A0A287S2G7 (Uncharacterized protein), Hordeum vulgare

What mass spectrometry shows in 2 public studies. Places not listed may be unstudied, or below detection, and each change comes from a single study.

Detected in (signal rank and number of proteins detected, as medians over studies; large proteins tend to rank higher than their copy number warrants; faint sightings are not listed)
root  #770 of 1900 (1 study)
shoot  #920 of 1800 (1 study)
root tip  #1600 of 3900 (1 study)